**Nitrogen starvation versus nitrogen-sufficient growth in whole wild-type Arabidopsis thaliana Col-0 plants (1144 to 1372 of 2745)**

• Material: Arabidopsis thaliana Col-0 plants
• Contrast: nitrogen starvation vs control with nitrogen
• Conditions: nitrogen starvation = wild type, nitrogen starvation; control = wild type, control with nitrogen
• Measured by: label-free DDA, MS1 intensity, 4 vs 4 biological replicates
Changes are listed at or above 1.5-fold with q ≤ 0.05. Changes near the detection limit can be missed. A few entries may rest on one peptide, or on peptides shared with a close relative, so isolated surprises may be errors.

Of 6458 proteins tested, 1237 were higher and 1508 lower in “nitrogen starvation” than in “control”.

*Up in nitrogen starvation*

| gene name | protein id | name | factor |
| --- | --- | --- | --- |
| At1g29980 | AT1G29980 | Uncharacterized protein T1P2.9 | 2.3× |
| ABCI20 | Q9LZ98 | ABC transporter I family member 20 | 2.3× |
| SKS1 | Q8VXX5 | Monocopper oxidase-like protein SKS1 | 2.2× |
| GGT3 | Q9M0G0 | Glutathione hydrolase 3 | 2.2× |
| UEV1B | Q9CAB6 | Ubiquitin-conjugating enzyme E2 variant 1B | 2.2× |
| CBP60B | Q9FKL6 | Calmodulin-binding protein 60 B | 2.2× |
| At3g22520 | AT3G22520 | DUF7081 domain-containing protein | 2.2× |
| SUVH1 | Q9FF80 | Histone-lysine N-methyltransferase, H3 lysine-9 specific SUVH1 | 2.2× |
| CPK9 | Q38868 | Calcium-dependent protein kinase 9 | 2.2× |
| At5g57700 | AT5G57700 | Sialidase domain-containing protein | 2.2× |
| AT1G51850.2 | AT1G51850.2 | stress induced factor 2 | 2.2× |
| PUMP5 | Q9SJY5 | Mitochondrial uncoupling protein 5 | 2.2× |
| GEM | Q8S8F8 | GLABRA2 expression modulator | 2.2× |
| PCBER1 | Q9T030 | Phenylcoumaran benzylic ether reductase 1 | 2.2× |
| CDS2 | O49639 | Phosphatidate cytidylyltransferase 2 | 2.2× |
| CCR1 | Q9S9N9 | Cinnamoyl-CoA reductase 1 | 2.2× |
| GMT1 | Q9LY62 | Glycosylinositol phosphorylceramide mannosyl transferase 1 | 2.2× |
| At3g61200 | AT3G61200 | Thioesterase domain-containing protein | 2.2× |
| ALEU | Q8H166 | Thiol protease aleurain | 2.2× |
| ENDO3 | Q8LDW6 | Endonuclease 3 | 2.2× |
| TAA1 | Q9S7N2 | L-tryptophan--pyruvate aminotransferase 1 | 2.2× |
| At3g15890 | Q9LSC2 | PTI1-like tyrosine-protein kinase At3g15890 | 2.2× |
| TUBB8 | P29516 | Tubulin beta-8 chain | 2.2× |
| At1g27435 | AT1G27435 | Uncharacterized protein | 2.2× |
| MDAR2 | Q93WJ8 | Monodehydroascorbate reductase 2 | 2.2× |
| At2g26210 | AT2G26210 | Uncharacterized protein At2g26210 | 2.2× |
| BCAT4 | Q9LE06 | Methionine aminotransferase BCAT4 | 2.2× |
| ADF8 | Q570Y6 | Actin-depolymerizing factor 8 | 2.2× |
| VAD1 | F4HVW5 | Protein VASCULAR ASSOCIATED DEATH 1, chloroplastic | 2.2× |
| FLS1 | Q96330 | Flavonol synthase/flavanone 3-hydroxylase | 2.2× |
| RGTB1 | Q84J75 | Geranylgeranyl transferase type-2 subunit beta 1 | 2.2× |
| AXL1 | Q9ZV69 | NEDD8-activating enzyme E1 regulatory subunit AXL | 2.2× |
| MLP328 | Q9ZVF3 | MLP-like protein 328 | 2.2× |
| STY8 | O22558 | Serine/threonine-protein kinase STY8 | 2.2× |
| At4g34215 | Q8L9J9 | Probable carbohydrate esterase At4g34215 | 2.2× |
| ABCC1 | Q9C8G9 | ABC transporter C family member 1 | 2.2× |
| ILL4 | O04373 | IAA-amino acid hydrolase ILR1-like 4 | 2.2× |
| At5g16120 | AT5G16120 | Serine aminopeptidase S33 domain-containing protein | 2.2× |
| LSG1-1 | Q9SHS8 | GTPase LSG1-1 | 2.2× |
| At4g36210 | AT4G36210 | Transmembrane/coiled-coil protein (DUF726) | 2.2× |
| POT3 | Q9FE38 | Potassium transporter 3 | 2.2× |
| At5g18470 | AT5G18470 | Bulb-type lectin domain-containing protein | 2.2× |
| PYD3 | Q8H183 | Beta-ureidopropionase | 2.2× |
| XDH1 | Q8GUQ8 | Xanthine dehydrogenase 1 | 2.2× |
| GLL23 | Q8W4H8 | Inactive GDSL esterase/lipase-like protein 23 | 2.2× |
| DOX1 | Q9SGH6 | Alpha-dioxygenase 1 | 2.2× |
| FLA18 | Q93W32 | Fasciclin-like arabinogalactan protein 18 | 2.2× |
| ASB1 | Q42565 | Anthranilate synthase beta subunit 1, chloroplastic | 2.2× |
| At3g30841 | AT3G30841 | Metalloenzyme domain-containing protein | 2.2× |
| UGT76E9 | Q9LS21 | UDP-glycosyltransferase 76E9 | 2.2× |
| GLCNAC1PUT2 | O64765 | UDP-N-acetylglucosamine diphosphorylase 2 | 2.2× |
| PDF2.3 | Q9ZUL7 | Defensin-like protein 1 | 2.2× |
| PAE5 | Q9SR22 | Pectin acetylesterase 5 | 2.2× |
| CAD5 | O49482 | Cinnamyl alcohol dehydrogenase 5 | 2.2× |
| HMGCL | O81027 | Hydroxymethylglutaryl-CoA lyase, mitochondrial | 2.2× |
| CYCLASE1 | Q93V74 | Cyclase-like protein 1 | 2.2× |
| SARD4 | Q9FLY0 | Protein SAR DEFICIENT 4 | 2.2× |
| NQR | Q9LK88 | NADPH:quinone oxidoreductase | 2.1× |
| MVD1 | O23722 | Diphosphomevalonate decarboxylase MVD1, peroxisomal | 2.1× |
| At2g38710 | Q9ZVJ2 | Uncharacterized protein At2g38710 | 2.1× |
| GPX8 | Q8LBU2 | Probable glutathione peroxidase 8 | 2.1× |
| AIG2B | Q9MBH2 | Protein AIG2 B | 2.1× |
| MSBP2 | Q9M2Z4 | Membrane steroid-binding protein 2 | 2.1× |
| MES1 | Q8S8S9 | Methylesterase 1 | 2.1× |
| LESV | Q5EAH9 | Protein LIKE EARLY STARVATION, chloroplastic | 2.1× |
| At1g58280 | F4IBB2 | Phosphoglycerate mutase-like protein 2 | 2.1× |
| DOT4 | Q9SN39 | Pentatricopeptide repeat-containing protein DOT4, chloroplastic | 2.1× |
| At4g29270 | AT4G29270 | Acid phosphatase | 2.1× |
| At1g27385 | AT1G27385 | Uncharacterized protein At1g27385 | 2.1× |
| ABCC3 | Q9LK64 | ABC transporter C family member 3 | 2.1× |
| RIDA | Q94JQ4 | Reactive Intermediate Deaminase A, chloroplastic | 2.1× |
| RABB1B | Q38922 | Ras-related protein RABB1b | 2.1× |
| TOM2A | Q9C5W7 | Tobamovirus multiplication protein 2A | 2.1× |
| PCK1 | Q9T074 | Phosphoenolpyruvate carboxykinase (ATP) 1 | 2.1× |
| GAUT7 | Q9ZVI7 | Probable galacturonosyltransferase 7 | 2.1× |
| GULLO3 | Q9LYD8 | L-gulonolactone oxidase 3 | 2.1× |
| COX15 | Q9FKT8 | Heme A synthase COX15 | 2.1× |
| RABA1E | O49513 | Ras-related protein RABA1e | 2.1× |
| IPK | Q8H1F7 | Isopentenyl phosphate kinase | 2.1× |
| MTHFR2 | O80585 | Methylenetetrahydrofolate reductase (NADH) 2 | 2.1× |
| CAD4 | P48523 | Cinnamyl alcohol dehydrogenase 4 | 2.1× |
| At2g03690 | Q9ZPR0 | Ubiquinone biosynthesis protein COQ4 homolog, mitochondrial | 2.1× |
| At5g19230 | Q8GUL8 | Uncharacterized GPI-anchored protein At5g19230 | 2.1× |
| PTI12 | O49339 | PTI1-like tyrosine-protein kinase 2 | 2.1× |
| At4g34480 | Q9M069 | Glucan endo-1,3-beta-glucosidase 7 | 2.1× |
| GSTF6 | P42760 | Glutathione S-transferase F6 | 2.1× |
| DGK5 | Q9C5E5 | Diacylglycerol kinase 5 | 2.1× |
| UXS5 | Q9SN95 | UDP-glucuronic acid decarboxylase 5 | 2.1× |
| RPL2-C | Q8VZU4 | Large ribosomal subunit protein uL2my, C-terminal part | 2.1× |
| U1A | Q39244 | U1 small nuclear ribonucleoprotein A | 2.1× |
| At1g77330 | Q0WPW4 | 1-aminocyclopropane-1-carboxylate oxidase 5 | 2.1× |
| BCHC2 | F4IG73 | BEACH domain-containing protein C2 | 2.1× |
| At1g30700 | Q9SA85 | Berberine bridge enzyme-like 8 | 2.1× |
| At1g72820 | AT1G72820 | Solute carrier family 25 member 44 | 2.1× |
| MLO2 | Q9SXB6 | MLO-like protein 2 | 2.1× |
| At3g26760 | AT3G26760 | Alcohol dehydrogenase-like protein | 2.1× |
| AT3G22950.2 | AT3G22950.2 | modified transport to the vacuole 8, ADP-ribosylation factor like 5, ADP-ribosylation factor C1 | 2.1× |
| RD21C | Q9LT78 | Probable cysteine protease RD21C | 2.1× |
| ACT11 | P53496 | Actin-11 | 2.1× |
| At5g01010 | AT5G01010 | Uncharacterized protein At5g01010 | 2.1× |
| PYD2 | Q9FMP3 | Dihydropyrimidinase | 2.1× |
| PPX1 | P48529 | Serine/threonine-protein phosphatase PP-X isozyme 1 | 2.1× |
| UREG | O64700 | Urease accessory protein G | 2.1× |
| At3g07470 | AT3G07470 | DUF538 family protein | 2.1× |
| PRA1E | Q9FRR1 | PRA1 family protein E | 2.1× |
| PLDDELTA | Q9C5Y0 | Phospholipase D delta | 2.1× |
| CSE | Q9C942 | Caffeoylshikimate esterase | 2.1× |
| SAM1 | P23686 | S-adenosylmethionine synthase 1 | 2.1× |
| PCAP2 | Q9LU05 | Plasma membrane-associated cation-binding protein 2 | 2.1× |
| At4g16770 | AT4G16770 | 2-oxoglutarate (2OG) and Fe(II)-dependent oxygenase superfamily protein | 2.1× |
| At2g26370 | AT2G26370 | At2g26370 | 2.1× |
| At5g23510 | AT5G23510 | Uncharacterized protein | 2.1× |
| At1g29840 | AT1G29840 | Alpha/beta-Hydrolases superfamily protein | 2.1× |
| At5g20400 | AT5G20400 | (thale cress) hypothetical protein | 2.1× |
| CP12-1 | O22914 | Calvin cycle protein CP12-1, chloroplastic | 2× |

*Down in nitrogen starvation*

| symbol | accession | description | factor |
| --- | --- | --- | --- |
| At1g80480 | AT1G80480 | plastid transcriptionally active 17 | 3.2× |
| rbcL | O03042 | Ribulose bisphosphate carboxylase large chain | 3.2× |
| At4g24175 | AT4G24175 | Uncharacterized protein | 3.2× |
| RPL5 | O04603 | Large ribosomal subunit protein uL5c | 3.2× |
| RPL17 | Q9M385 | Large ribosomal subunit protein bL17c | 3.2× |
| RRP5 | F4J8K6 | rRNA biogenesis protein RRP5 | 3.2× |
| YCF54 | Q9LVM3 | Protein YCF54, chloroplastic | 3.2× |
| At3g03920 | Q8VZT0 | Putative H/ACA ribonucleoprotein complex subunit 1-like protein 1 | 3.2× |
| EIF4B2 | Q9SAD7 | Eukaryotic translation initiation factor 4B2 | 3.2× |
| RBCS-2B | P10797 | Ribulose bisphosphate carboxylase small subunit 2B, chloroplastic | 3.2× |
| At2g34970 | AT2G34970 | Translation initiation factor eIF2B subunit epsilon | 3.2× |
| At3g47110 | Q9SD62 | Putative receptor-like protein kinase At3g47110 | 3.2× |
| STA1 | Q9ZT71 | Protein STABILIZED1 | 3.2× |
| OTU5 | Q9LYC7 | OVARIAN TUMOR DOMAIN-containing deubiquitinating enzyme 5 | 3.2× |
| CSP1 | O65639 | Cold shock protein 1 | 3.2× |
| SPP | Q9FIH8 | Stromal processing peptidase, chloroplastic | 3.1× |
| matK | P56784 | Maturase K | 3.1× |
| IBI1 | Q9M084 | Aspartate--tRNA ligase 2, cytoplasmic | 3.1× |
| rpl22 | P56795 | Large ribosomal subunit protein uL22c | 3.1× |
| At1g33040 | Q8LGC6 | Nascent polypeptide-associated complex subunit alpha-like protein 5 | 3.1× |
| HEMC | Q43316 | Porphobilinogen deaminase, chloroplastic | 3.1× |
| SAG21 | Q93WF6 | Protein SENESCENCE-ASSOCIATED GENE 21, mitochondrial | 3.1× |
| At4g24350 | AT4G24350 | Phosphorylase superfamily protein | 3.1× |
| LHCA4 | P27521 | Chlorophyll a-b binding protein 4, chloroplastic | 3.1× |
| WHY1 | Q9M9S3 | Single-stranded DNA-binding protein WHY1, chloroplastic | 3.1× |
| At4g28706 | AT4G28706 | PfkB-like carbohydrate kinase family protein | 3.1× |
| At5g27560 | AT5G27560 | DUF1995 domain protein, putative (DUF1995) | 3.1× |
| LHCB5 | Q9XF89 | Chlorophyll a-b binding protein CP26, chloroplastic | 3.1× |
| ALS | P17597 | Acetolactate synthase, chloroplastic | 3.1× |
| TIG | Q8S9L5 | Trigger factor-like protein TIG, Chloroplastic | 3.1× |
| BCA2 | P42737 | Beta carbonic anhydrase 2, chloroplastic | 3.1× |
| S-ACP-DES6 | Q84VY3 | Stearoyl-[acyl-carrier-protein] 9-desaturase 6, chloroplastic | 3.1× |
| LSMT-L | Q9XI84 | [Fructose-bisphosphate aldolase]-lysine N-methyltransferase, chloroplastic | 3.1× |
| At2g42690 | Q9SJI7 | Phospholipase A1-IIdelta | 3.1× |
| ACD11 | O64587 | Accelerated cell death 11 | 3.1× |
| atpF | P56759 | ATP synthase subunit b, chloroplastic | 3.1× |
| At4g17560 | Q8W463 | Large ribosomal subunit protein bL19cz | 3.1× |
| WHY2 | Q8VYF7 | Single-stranded DNA-binding protein WHY2, mitochondrial | 3.1× |
| At4g10320 | F4JLM5 | Isoleucine--tRNA ligase, cytoplasmic | 3.1× |
| OSB3 | Q8GWJ4 | Protein OSB3, chloroplastic/mitochondrial | 3.1× |
| CLMP1 | O48802 | Protein CLMP1 | 3.1× |
| AHASS2 | Q9FFF4 | Acetolactate synthase small subunit 2, chloroplastic | 3× |
| RBCX2 | Q8L9X2 | Chaperonin-like RbcX protein 2, chloroplastic | 3× |
| PHOX4 | F4JTI1 | Protein PHOX4 | 3× |
| At5g19485 | AT5G19485 | Translation initiation factor eIF2B subunit gamma | 3× |
| At2g40660 | AT2G40660 | Nucleic acid-binding, OB-fold-like protein | 3× |
| FIB2 | Q94AH9 | rRNA 2'-O-methyltransferase fibrillarin 2 | 3× |
| PSRP2 | Q8VYM4 | Small ribosomal subunit protein cS22 | 3× |
| FTSH2 | O80860 | ATP-dependent zinc metalloprotease FTSH 2, chloroplastic | 3× |
| NIR1 | Q39161 | Ferredoxin--nitrite reductase, chloroplastic | 3× |
| EIF4B3 | Q9SZP8 | Eukaryotic translation initiation factor 4B3 | 3× |
| TIC56 | Q7Y1W1 | Protein TIC 56, chloroplastic | 3× |
| At5g02160 | AT5G02160 | FtsH5 Interacting Protein | 3× |
| HDT1 | Q9FVE6 | Histone deacetylase HDT1 | 3× |
| LPE1 | Q9SNB7 | Protein LOW PHOTOSYNTHETIC EFFICIENCY 1, chloroplastic | 3× |
| CSP41B | Q9SA52 | Chloroplast stem-loop binding protein of 41 kDa b, chloroplastic | 3× |
| FMT | F4J5S1 | Clustered mitochondria protein | 3× |
| OEP37 | O80565 | Outer envelope pore protein 37, chloroplastic | 3× |
| LHCB4.2 | Q9XF88 | Chlorophyll a-b binding protein CP29.2, chloroplastic | 3× |
| CLPB4 | Q8VYJ7 | Chaperone protein ClpB4, mitochondrial | 3× |
| At1g12800 | AT1G12800 | S1 domain-containing RBP | 3× |
| SBT1.8 | Q9ZUF6 | Subtilisin-like protease SBT1.8 | 3× |
| At4g30620 | Q9M098 | Nucleoid-associated protein At4g30620, chloroplastic | 3× |
| CHLI1 | P16127 | Magnesium-chelatase subunit ChlI-1, chloroplastic | 3× |
| KEU | Q9C5X3 | SNARE-interacting protein KEULE | 3× |
| At4g17210 | O23564 | Putative WEB family protein At4g17210 | 3× |
| KUA1 | Q9LVS0 | Transcription factor KUA1 | 3× |
| At3g18390 | AT3G18390 | embryo defective 1865 | 3× |
| FBA1 | Q9SJU4 | Fructose-bisphosphate aldolase 1, chloroplastic | 3× |
| GGAT1 | Q9LR30 | Glutamate--glyoxylate aminotransferase 1 | 3× |
| At3g50270 | AT3G50270 | HXXXD-type acyl-transferase family protein | 3× |
| ECHIA | Q6NL24 | Probable enoyl-CoA hydratase 1, peroxisomal | 3× |
| At4g02290 | O81416 | Endoglucanase 17 | 2.9× |
| RMR4 | Q0WPW5 | Receptor homology region, transmembrane domain- and RING domain-containing protein 4 | 2.9× |
| TRZ2 | Q8L633 | tRNase Z TRZ2, chloroplastic | 2.9× |
| FTRA1 | Q9FHL4 | Ferredoxin-thioredoxin reductase subunit A1, chloroplastic | 2.9× |
| At4g39150 | AT4G39150 | AT4g39150/T22F8_50 | 2.9× |
| PSBT | Q39195 | Photosystem II 5 kDa protein, chloroplastic | 2.9× |
| UKL3 | Q8VYB2 | Uridine kinase-like protein 3 | 2.9× |
| At5g13200 | Q9LYV6 | GEM-like protein 5 | 2.9× |
| LHCB4.3 | Q9S7W1 | Chlorophyll a-b binding protein CP29.3, chloroplastic | 2.9× |
| RPL13 | Q9SYL9 | Large ribosomal subunit protein uL13c | 2.9× |
| PLSP1 | Q8H0W1 | Chloroplast processing peptidase | 2.9× |
| At2g33410 | AT2G33410 | RNA-binding glycine-rich protein D2 | 2.9× |
| RPL21 | P51412 | Large ribosomal subunit protein bL21c | 2.9× |
| NUP214 | F4I1T7 | Nuclear pore complex protein NUP214 | 2.9× |
| KTI4 | Q8RXD5 | Kunitz trypsin inhibitor 4 | 2.9× |
| TTG1 | Q9XGN1 | Protein TRANSPARENT TESTA GLABRA 1 | 2.9× |
| PER57 | Q43729 | Peroxidase 57 | 2.9× |
| UGT76C2 | Q9FIA0 | UDP-glycosyltransferase 76C2 | 2.9× |
| ETFQO | O22854 | Electron transfer flavoprotein-ubiquinone oxidoreductase, mitochondrial | 2.9× |
| ECT1 | Q3MK94 | YTH domain-containing protein ECT1 | 2.9× |
| At2g44640 | AT2G44640 | Expressed protein | 2.9× |
| AT1G03220.1 | AT1G03220.1 | secreted aspartic protease 2 | 2.9× |
| PED1 | Q56WD9 | 3-ketoacyl-CoA thiolase 2, peroxisomal | 2.9× |
| PME3 | O49006 | Pectinesterase/pectinesterase inhibitor 3 | 2.9× |
| LHCA3 | Q9SY97 | Photosystem I chlorophyll a/b-binding protein 3-1, chloroplastic | 2.9× |
| EXL2 | Q9FE06 | Protein EXORDIUM-like 2 | 2.9× |
| TSO2 | Q9LSD0 | Ribonucleoside-diphosphate reductase small chain C | 2.9× |
| AT3G14610.1 | AT3G14610.1 | cytochrome P450, family 72, subfamily A, polypeptide 7 | 2.8× |
| IPMS2 | Q9C550 | 2-isopropylmalate synthase 2, chloroplastic | 2.8× |
| petB | P56773 | Cytochrome b6 | 2.8× |
| At1g70820 | AT1G70820 | phosphoglucomutase (alpha-D-glucose-1,6-bisphosphate-dependent) | 2.8× |
| BGAL8 | Q9SCV4 | Beta-galactosidase 8 | 2.8× |
| At2g30620 | P26569 | Histone H1.2 | 2.8× |
| HCF173 | Q8W4D6 | Protein HIGH CHLOROPHYLL FLUORESCENCE PHENOTYPE 173, chloroplastic | 2.8× |
| At3g29185 | AT3G29185 | BIOGENESIS FACTOR REQUIRED FOR ATP SYNTHASE 1 | 2.8× |
| RH6 | Q94BV4 | DEAD-box ATP-dependent RNA helicase 6 | 2.8× |
| CNX2 | Q39055 | GTP 3',8-cyclase, mitochondrial | 2.8× |
| VTE6 | Q9SYM0 | Protein VTE6, chloroplastic | 2.8× |
| POX1 | P92983 | Proline dehydrogenase 1, mitochondrial | 2.8× |
| SCPL35 | Q9LEY1 | Serine carboxypeptidase-like 35 | 2.8× |
| RPL11 | Q9MAP3 | Large ribosomal subunit protein uL11c | 2.8× |
| SR45 | Q9SEE9 | Serine/arginine-rich splicing factor SR45 | 2.8× |